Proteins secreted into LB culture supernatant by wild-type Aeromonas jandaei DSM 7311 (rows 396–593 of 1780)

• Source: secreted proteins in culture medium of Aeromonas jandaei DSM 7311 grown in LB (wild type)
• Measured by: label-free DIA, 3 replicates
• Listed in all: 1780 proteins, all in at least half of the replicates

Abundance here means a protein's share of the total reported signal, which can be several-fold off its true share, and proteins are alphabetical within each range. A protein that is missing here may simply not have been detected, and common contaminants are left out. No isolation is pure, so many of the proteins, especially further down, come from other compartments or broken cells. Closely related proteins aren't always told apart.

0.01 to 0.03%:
{"gene or accession": "adhE", "protein name": "bifunctional_acetaldehyde-CoA/alcohol_dehydrogenase"}
{"gene or accession": "alaS", "protein name": "alanine--tRNA_ligase"}
{"gene or accession": "apt", "protein name": "adenine_phosphoribosyltransferase"}
{"gene or accession": "arcC", "protein name": "carbamate_kinase"}
{"gene or accession": "aspS", "protein name": "aspartate--tRNA_ligase"}
{"gene or accession": "astA", "protein name": "arginine_N-succinyltransferase"}
{"gene or accession": "atpD", "protein name": "F0F1_ATP_synthase_subunit_beta"}
{"gene or accession": "bepA", "protein name": "beta-barrel_assembly-enhancing_protease"}
{"gene or accession": "carB", "protein name": "carbamoyl-phosphate_synthase_large_subunit"}
{"gene or accession": "crp", "protein name": "cAMP-activated_global_transcriptional_regulator_CRP"}
{"gene or accession": "cysS", "protein name": "cysteine--tRNA_ligase"}
{"gene or accession": "dapB", "protein name": "4-hydroxy-tetrahydrodipicolinate_reductase"}
{"gene or accession": "dhaL", "protein name": "dihydroxyacetone_kinase_subunit_DhaL"}
{"gene or accession": "dnaN", "protein name": "DNA_polymerase_III_subunit_beta"}
{"gene or accession": "eco", "protein name": "serine_protease_inhibitor_ecotin"}
{"gene or accession": "elbB", "protein name": "isoprenoid_biosynthesis_glyoxalase_ElbB"}
{"gene or accession": "erpA", "protein name": "iron-sulfur_cluster_insertion_protein_ErpA"}
{"gene or accession": "fabV", "protein name": "enoyl-ACP_reductase_FabV"}
{"gene or accession": "fre", "protein name": "NAD(P)H-flavin_reductase"}
{"gene or accession": "ftnA", "protein name": "non-heme_ferritin"}
{"gene or accession": "fur", "protein name": "ferric_iron_uptake_transcriptional_regulator"}
{"gene or accession": "gabT", "protein name": "4-aminobutyrate--2-oxoglutarate_transaminase"}
{"gene or accession": "galU", "protein name": "UTP--glucose-1-phosphate_uridylyltransferase_GalU"}
{"gene or accession": "glgB", "protein name": "1,4-alpha-glucan_branching_protein_GlgB"}
{"gene or accession": "gloA", "protein name": "lactoylglutathione_lyase"}
{"gene or accession": "glpX", "protein name": "class_II_fructose-bisphosphatase"}
{"gene or accession": "glyQ", "protein name": "glycine--tRNA_ligase_subunit_alpha"}
{"gene or accession": "gpM", "protein name": "phage_terminase_small_subunit"}
{"gene or accession": "gpt", "protein name": "xanthine_phosphoribosyltransferase"}
{"gene or accession": "gshA", "protein name": "glutamate--cysteine_ligase"}
{"gene or accession": "gshB", "protein name": "glutathione_synthase"}
{"gene or accession": "guaA", "protein name": "glutamine-hydrolyzing_GMP_synthase"}
{"gene or accession": "hslO", "protein name": "Hsp33_family_molecular_chaperone_HslO"}
{"gene or accession": "htpG", "protein name": "molecular_chaperone_HtpG"}
{"gene or accession": "hutU", "protein name": "urocanate_hydratase"}
{"gene or accession": "ihfA", "protein name": "integration_host_factor_subunit_alpha"}
{"gene or accession": "ilvN", "protein name": "acetolactate_synthase_small_subunit"}
{"gene or accession": "infA", "protein name": "translation_initiation_factor_IF-1"}
{"gene or accession": "infB", "protein name": "translation_initiation_factor_IF-2"}
{"gene or accession": "infC", "protein name": "translation_initiation_factor_IF-3"}
{"gene or accession": "iscA", "protein name": "iron-sulfur_cluster_assembly_protein_IscA"}
{"gene or accession": "kdsA", "protein name": "3-deoxy-8-phosphooctulonate_synthase"}
{"gene or accession": "lon", "protein name": "endopeptidase_La"}
{"gene or accession": "lpxA", "protein name": "acyl-ACP--UDP-N-acetylglucosamine_O-acyltransferase"}
{"gene or accession": "maiA", "protein name": "maleylacetoacetate_isomerase"}
{"gene or accession": "malQ", "protein name": "4-alpha-glucanotransferase"}
{"gene or accession": "menB", "protein name": "1,4-dihydroxy-2-naphthoyl-CoA_synthase"}
{"gene or accession": "metG", "protein name": "methionine--tRNA_ligase"}
{"gene or accession": "modA", "protein name": "molybdate_ABC_transporter_substrate-binding_protein"}
{"gene or accession": "mog", "protein name": "molybdopterin_adenylyltransferase"}
{"gene or accession": "mpl", "protein name": "UDP-N-acetylmuramate:L-alanyl-gamma-D-glutamyl-meso-diaminopimelate_ligase"}
{"gene or accession": "msrP", "protein name": "protein-methionine-sulfoxide_reductase_catalytic_subunit_MsrP"}
{"gene or accession": "mtnN", "protein name": "5'-methylthioadenosine/S-adenosylhomocysteine_nucleosidase"}
{"gene or accession": "murA", "protein name": "UDP-N-acetylglucosamine_1-carboxyvinyltransferase"}
{"gene or accession": "nfuA", "protein name": "Fe-S_biogenesis_protein_NfuA"}
{"gene or accession": "nuoG", "protein name": "NADH-quinone_oxidoreductase_subunit_NuoG"}
{"gene or accession": "nusG", "protein name": "transcription_termination/antitermination_protein_NusG"}
{"gene or accession": "NZ_CP149571.1_prot_WE862_RS10170_1931_[l", "protein name": "DUF2845_domain-containing_protein"}
{"gene or accession": "NZ_CP149571.1_prot_WP_005304871.1_123_[l", "protein name": "Lrp/AsnC_family_transcriptional_regulator"}
{"gene or accession": "NZ_CP149571.1_prot_WP_005335313.1_4026_[", "protein name": "pseudouridine-5'-phosphate_glycosidase"}
{"gene or accession": "NZ_CP149571.1_prot_WP_005339826.1_1010_[", "protein name": "AHA_4052_family_stress_response_regulator_transcription_factor"}
{"gene or accession": "NZ_CP149571.1_prot_WP_005342660.1_602_[l", "protein name": "bifunctional_4-hydroxy-2-oxoglutarate_aldolase/2-dehydro-3-deoxy-phosphogluconate_aldolase"}
{"gene or accession": "NZ_CP149571.1_prot_WP_005343397.1_3_[loc", "protein name": "gamma_carbonic_anhydrase_family_protein"}
{"gene or accession": "NZ_CP149571.1_prot_WP_026456659.1_1949_[", "protein name": "helix-turn-helix_domain-containing_protein"}
{"gene or accession": "NZ_CP149571.1_prot_WP_033114114.1_1630_[", "protein name": "NAD(P)H_nitroreductase"}
{"gene or accession": "NZ_CP149571.1_prot_WP_033114222.1_1751_[", "protein name": "YajQ_family_cyclic_di-GMP-binding_protein"}
{"gene or accession": "NZ_CP149571.1_prot_WP_033114597.1_4021_[", "protein name": "universal_stress_protein"}
{"gene or accession": "NZ_CP149571.1_prot_WP_033115071.1_193_[l", "protein name": "D-2-hydroxyacid_dehydrogenase"}
{"gene or accession": "NZ_CP149571.1_prot_WP_033115239.1_790_[l", "protein name": "F0F1_ATP_synthase_subunit_epsilon"}
{"gene or accession": "NZ_CP149571.1_prot_WP_033115309.1_3816_[", "protein name": "ABC_transporter_substrate-binding_protein"}
{"gene or accession": "NZ_CP149571.1_prot_WP_033115968.1_2451_[", "protein name": "aspartate-semialdehyde_dehydrogenase"}
{"gene or accession": "NZ_CP149571.1_prot_WP_041208276.1_2036_[", "protein name": "putative_4-hydroxy-4-methyl-2-oxoglutarate_aldolase"}
{"gene or accession": "NZ_CP149571.1_prot_WP_041208296.1_2061_[", "protein name": "L-threonylcarbamoyladenylate_synthase"}
{"gene or accession": "NZ_CP149571.1_prot_WP_041208564.1_3334_[", "protein name": "3-deoxy-7-phosphoheptulonate_synthase"}
{"gene or accession": "NZ_CP149571.1_prot_WP_041208625.1_3400_[", "protein name": "HP1242/YdcH_family_protein"}
{"gene or accession": "NZ_CP149571.1_prot_WP_041208672.1_3442_[", "protein name": "tetratricopeptide_repeat_protein"}
{"gene or accession": "NZ_CP149571.1_prot_WP_041209147.1_1430_[", "protein name": "cytochrome_b562"}
{"gene or accession": "NZ_CP149571.1_prot_WP_041209869.1_2257_[", "protein name": "DUF2066_domain-containing_protein"}
{"gene or accession": "NZ_CP149571.1_prot_WP_041210133.1_444_[l", "protein name": "Do_family_serine_endopeptidase"}
{"gene or accession": "NZ_CP149571.1_prot_WP_041210352.1_2574_[", "protein name": "DUF5718_family_protein"}
{"gene or accession": "NZ_CP149571.1_prot_WP_041210445.1_1592_[", "protein name": "hypothetical_protein"}
{"gene or accession": "NZ_CP149571.1_prot_WP_042029382.1_3749_[", "protein name": "ABC_transporter_substrate-binding_protein"}
{"gene or accession": "NZ_CP149571.1_prot_WP_042029516.1_633_[l", "protein name": "polyamine_ABC_transporter_substrate-binding_protein"}
{"gene or accession": "NZ_CP149571.1_prot_WP_042029522.1_641_[l", "protein name": "2-hydroxyacid_dehydrogenase"}
{"gene or accession": "NZ_CP149571.1_prot_WP_042029574.1_690_[l", "protein name": "DUF1993_domain-containing_protein"}
{"gene or accession": "NZ_CP149571.1_prot_WP_042029593.1_705_[l", "protein name": "c-type_cytochrome"}
{"gene or accession": "NZ_CP149571.1_prot_WP_042029865.1_3949_[", "protein name": "sulfurtransferase"}
{"gene or accession": "NZ_CP149571.1_prot_WP_042029868.1_3953_[", "protein name": "aminotransferase-like_domain-containing_protein"}
{"gene or accession": "NZ_CP149571.1_prot_WP_042029877.1_3964_[", "protein name": "glycosyl_hydrolase_family_18_protein"}
{"gene or accession": "NZ_CP149571.1_prot_WP_042030003.1_2379_[", "protein name": "glutathione_S-transferase_family_protein"}
{"gene or accession": "NZ_CP149571.1_prot_WP_042030074.1_3780_[", "protein name": "DUF1090_domain-containing_protein"}
{"gene or accession": "NZ_CP149571.1_prot_WP_042030171.1_516_[l", "protein name": "lipase_family_alpha/beta_hydrolase"}
{"gene or accession": "NZ_CP149571.1_prot_WP_042030251.1_1776_[", "protein name": "flavodoxin"}
{"gene or accession": "NZ_CP149571.1_prot_WP_042030356.1_1293_[", "protein name": "amino_acid_aminotransferase"}
{"gene or accession": "NZ_CP149571.1_prot_WP_042030514.1_13_[lo", "protein name": "amidase"}
{"gene or accession": "NZ_CP149571.1_prot_WP_042030545.1_2046_[", "protein name": "BPL-N_domain-containing_protein"}
{"gene or accession": "NZ_CP149571.1_prot_WP_042030693.1_1405_[", "protein name": "M16_family_metallopeptidase"}
{"gene or accession": "NZ_CP149571.1_prot_WP_042030760.1_1331_[", "protein name": "Dyp-type_peroxidase"}
{"gene or accession": "NZ_CP149571.1_prot_WP_042030776.1_128_[l", "protein name": "isopenicillin_N_synthase_family_dioxygenase"}
{"gene or accession": "NZ_CP149571.1_prot_WP_042030794.1_3979_[", "protein name": "TonB-dependent_hemoglobin/transferrin/lactoferrin_family_receptor"}
{"gene or accession": "NZ_CP149571.1_prot_WP_042030888.1_2905_[", "protein name": "fumarate_hydratase"}
{"gene or accession": "NZ_CP149571.1_prot_WP_042031002.1_2766_[", "protein name": "NAD-glutamate_dehydrogenase"}
{"gene or accession": "NZ_CP149571.1_prot_WP_042031165.1_3274_[", "protein name": "amino_acid_aminotransferase"}
{"gene or accession": "NZ_CP149571.1_prot_WP_042031271.1_3399_[", "protein name": "hypothetical_protein"}
{"gene or accession": "NZ_CP149571.1_prot_WP_042031421.1_3538_[", "protein name": "hypothetical_protein"}
{"gene or accession": "NZ_CP149571.1_prot_WP_042031422.1_3539_[", "protein name": "phage_capsid_family_protein"}
{"gene or accession": "NZ_CP149571.1_prot_WP_042031529.1_3663_[", "protein name": "ADP-ribosylglycohydrolase_family_protein"}
{"gene or accession": "NZ_CP149571.1_prot_WP_042031581.1_3733_[", "protein name": "NAD-dependent_malic_enzyme"}
{"gene or accession": "NZ_CP149571.1_prot_WP_042031726.1_1564_[", "protein name": "GPO_family_capsid_scaffolding_protein"}
{"gene or accession": "NZ_CP149571.1_prot_WP_042031750.1_1545_[", "protein name": "tail_fiber_assembly_protein"}
{"gene or accession": "NZ_CP149571.1_prot_WP_042031755.1_1542_[", "protein name": "phage_tail_assembly_protein"}
{"gene or accession": "NZ_CP149571.1_prot_WP_042031937.1_920_[l", "protein name": "CoA-acylating_methylmalonate-semialdehyde_dehydrogenase"}
{"gene or accession": "NZ_CP149571.1_prot_WP_042032041.1_2536_[", "protein name": "trans-sulfuration_enzyme_family_protein"}
{"gene or accession": "NZ_CP149571.1_prot_WP_042032138.1_1710_[", "protein name": "TraB/GumN_family_protein"}
{"gene or accession": "NZ_CP149571.1_prot_WP_042032144.1_1703_[", "protein name": "bifunctional_2',3'-cyclic-nucleotide_2'-phosphodiesterase/3'-nucleotidase"}
{"gene or accession": "NZ_CP149571.1_prot_WP_042032200.1_1216_[", "protein name": "agmatine_deiminase_family_protein"}
{"gene or accession": "NZ_CP149571.1_prot_WP_042032205.1_1207_[", "protein name": "aminopeptidase_P_family_protein"}
{"gene or accession": "NZ_CP149571.1_prot_WP_042032307.1_3116_[", "protein name": "H-NS_family_histone-like_protein"}
{"gene or accession": "NZ_CP149571.1_prot_WP_042032320.1_3096_[", "protein name": "outer_membrane_lipoprotein"}
{"gene or accession": "NZ_CP149571.1_prot_WP_042032382.1_3012_[", "protein name": "acetyl/propionyl/methylcrotonyl-CoA_carboxylase_subunit_alpha"}
{"gene or accession": "NZ_CP149571.1_prot_WP_042032386.1_3009_[", "protein name": "isovaleryl-CoA_dehydrogenase"}
{"gene or accession": "NZ_CP149571.1_prot_WP_042032389.1_3007_[", "protein name": "enoyl-CoA_hydratase"}
{"gene or accession": "NZ_CP149571.1_prot_WP_042032401.1_2152_[", "protein name": "MOSC_N-terminal_beta_barrel_domain-containing_protein"}
{"gene or accession": "NZ_CP149571.1_prot_WP_042032585.1_159_[l", "protein name": "proline--tRNA_ligase"}
{"gene or accession": "NZ_CP149571.1_prot_WP_042032612.1_190_[l", "protein name": "hypothetical_protein"}
{"gene or accession": "NZ_CP149571.1_prot_WP_042032909.1_1871_[", "protein name": "vWA_domain-containing_protein"}
{"gene or accession": "NZ_CP149571.1_prot_WP_042033067.1_1992_[", "protein name": "beta-ketoacyl-ACP_synthase_III"}
{"gene or accession": "NZ_CP149571.1_prot_WP_042033238.1_340_[l", "protein name": "argininosuccinate_synthase"}
{"gene or accession": "NZ_CP149571.1_prot_WP_042033413.1_2308_[", "protein name": "DUF924_family_protein"}
{"gene or accession": "NZ_CP149571.1_prot_WP_042033426.1_2317_[", "protein name": "FAD-dependent_oxidoreductase"}
{"gene or accession": "NZ_CP149571.1_prot_WP_052448128.1_880_[l", "protein name": "fimbrial_protein"}
{"gene or accession": "NZ_CP149571.1_prot_WP_156128673.1_1811_[", "protein name": "hypothetical_protein"}
{"gene or accession": "NZ_CP149571.1_prot_WP_156128725.1_3525_[", "protein name": "hypothetical_protein"}
{"gene or accession": "NZ_CP149571.1_prot_WP_156128726.1_3552_[", "protein name": "hypothetical_protein"}
{"gene or accession": "NZ_CP149571.1_prot_WP_164537424.1_2015_[", "protein name": "NAD-dependent_succinate-semialdehyde_dehydrogenase"}
{"gene or accession": "NZ_CP149571.1_prot_WP_198493466.1_126_[l", "protein name": "Cof-type_HAD-IIB_family_hydrolase"}
{"gene or accession": "NZ_CP149571.1_prot_WP_198493495.1_3238_[", "protein name": "hypothetical_protein"}
{"gene or accession": "NZ_CP149571.1_prot_WP_198493497.1_3004_[", "protein name": "SDR_family_oxidoreductase"}
{"gene or accession": "NZ_CP149571.1_prot_WP_198493543.1_1313_[", "protein name": "glutathione_peroxidase"}
{"gene or accession": "NZ_CP149571.1_prot_WP_225628342.1_3731_[", "protein name": "hypothetical_protein"}
{"gene or accession": "NZ_CP149571.1_prot_WP_269319547.1_3624_[", "protein name": "type_III_secretion_protein"}
{"gene or accession": "NZ_CP149571.1_prot_WP_339058675.1_4041_[", "protein name": "hypothetical_protein"}
{"gene or accession": "NZ_CP149571.1_prot_WP_339058680.1_4_[loc", "protein name": "SAM_hydrolase/SAM-dependent_halogenase_family_protein"}
{"gene or accession": "NZ_CP149571.1_prot_WP_339058690.1_268_[l", "protein name": "fimbria/pilus_outer_membrane_usher_protein"}
{"gene or accession": "NZ_CP149571.1_prot_WP_339058734.1_1742_[", "protein name": "Na(+)-translocating_NADH-quinone_reductase_subunit_C"}
{"gene or accession": "pabB", "protein name": "aminodeoxychorismate_synthase_component_I"}
{"gene or accession": "pdhA", "protein name": "pyruvate_dehydrogenase_(acetyl-transferring)_E1_component_subunit_alpha"}
{"gene or accession": "pepB", "protein name": "aminopeptidase_PepB"}
{"gene or accession": "pepN", "protein name": "aminopeptidase_N"}
{"gene or accession": "pflB", "protein name": "formate_C-acetyltransferase"}
{"gene or accession": "pgi", "protein name": "glucose-6-phosphate_isomerase"}
{"gene or accession": "pheS", "protein name": "phenylalanine--tRNA_ligase_subunit_alpha"}
{"gene or accession": "ppc", "protein name": "phosphoenolpyruvate_carboxylase"}
{"gene or accession": "prfB", "protein name": "peptide_chain_release_factor_2"}
{"gene or accession": "prmB", "protein name": "50S_ribosomal_protein_L3_N(5)-glutamine_methyltransferase"}
{"gene or accession": "prpC", "protein name": "bifunctional_2-methylcitrate_synthase/citrate_synthase"}
{"gene or accession": "ptsI", "protein name": "phosphoenolpyruvate-protein_phosphotransferase_PtsI"}
{"gene or accession": "purE", "protein name": "5-(carboxyamino)imidazole_ribonucleotide_mutase"}
{"gene or accession": "purH", "protein name": "bifunctional_phosphoribosylaminoimidazolecarboxamide_formyltransferase/IMP_cyclohydrolase"}
{"gene or accession": "purM", "protein name": "phosphoribosylformylglycinamidine_cyclo-ligase"}
{"gene or accession": "recA", "protein name": "recombinase_RecA"}
{"gene or accession": "rho", "protein name": "transcription_termination_factor_Rho"}
{"gene or accession": "ribBA", "protein name": "bifunctional_3,4-dihydroxy-2-butanone-4-phosphate_synthase/GTP_cyclohydrolase_II"}
{"gene or accession": "rimM", "protein name": "ribosome_maturation_factor_RimM"}
{"gene or accession": "rnr", "protein name": "ribonuclease_R"}
{"gene or accession": "rph", "protein name": "ribonuclease_PH"}
{"gene or accession": "rpiA", "protein name": "ribose-5-phosphate_isomerase_RpiA"}
{"gene or accession": "rplW", "protein name": "50S_ribosomal_protein_L23"}
{"gene or accession": "rpmA", "protein name": "50S_ribosomal_protein_L27"}
{"gene or accession": "rpmI", "protein name": "50S_ribosomal_protein_L35"}
{"gene or accession": "rpoZ", "protein name": "DNA-directed_RNA_polymerase_subunit_omega"}
{"gene or accession": "serC", "protein name": "3-phosphoserine/phosphohydroxythreonine_transaminase"}
{"gene or accession": "sucA", "protein name": "2-oxoglutarate_dehydrogenase_E1_component"}
{"gene or accession": "thrS", "protein name": "threonine--tRNA_ligase"}
{"gene or accession": "thyA", "protein name": "thymidylate_synthase"}
{"gene or accession": "tolC", "protein name": "outer_membrane_channel_protein_TolC"}
{"gene or accession": "treC", "protein name": "alpha,alpha-phosphotrehalase"}
{"gene or accession": "trpS", "protein name": "tryptophan--tRNA_ligase"}
{"gene or accession": "trxB", "protein name": "thioredoxin-disulfide_reductase"}
{"gene or accession": "tssB", "protein name": "type_VI_secretion_system_contractile_sheath_small_subunit"}
{"gene or accession": "tssC", "protein name": "type_VI_secretion_system_contractile_sheath_large_subunit"}
{"gene or accession": "tyrS", "protein name": "tyrosine--tRNA_ligase"}
{"gene or accession": "ung", "protein name": "uracil-DNA_glycosylase"}
{"gene or accession": "upp", "protein name": "uracil_phosphoribosyltransferase"}
{"gene or accession": "xthA", "protein name": "exodeoxyribonuclease_III"}
{"gene or accession": "ycaO", "protein name": "30S_ribosomal_protein_S12_methylthiotransferase_accessory_factor_YcaO"}

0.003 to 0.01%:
{"id": "hisS", "description": "histidine--tRNA_ligase"}
{"id": "NZ_CP149571.1_prot_WP_005347440.1_2018_[", "description": "DUF3297_family_protein"}
{"id": "NZ_CP149571.1_prot_WP_033114246.1_3440_[", "description": "C40_family_peptidase"}
{"id": "NZ_CP149571.1_prot_WP_033115635.1_637_[l", "description": "TraR/DksA_family_transcriptional_regulator"}
{"id": "NZ_CP149571.1_prot_WP_041208175.1_1925_[", "description": "PstS_family_phosphate_ABC_transporter_substrate-binding_protein"}
{"id": "NZ_CP149571.1_prot_WP_041210895.1_1241_[", "description": "DsbA_family_protein"}
{"id": "NZ_CP149571.1_prot_WP_042030168.1_513_[l", "description": "substrate-binding_periplasmic_protein"}
{"id": "NZ_CP149571.1_prot_WP_042032334.1_3069_[", "description": "electron_transfer_flavoprotein_subunit_alpha/FixB_family_protein"}
{"id": "NZ_CP149571.1_prot_WP_042032388.1_3008_[", "description": "acyl-CoA_dehydrogenase_family_protein"}
{"id": "NZ_CP149571.1_prot_WP_042033296.1_2202_[", "description": "TonB-dependent_receptor_domain-containing_protein"}
{"id": "ribD", "description": "bifunctional_diaminohydroxyphosphoribosylaminopyrimidine_deaminase/5-amino-6-(5-phosphoribosylamino)uracil_reductase_RibD"}
{"id": "ychF", "description": "redox-regulated_ATPase_YchF"}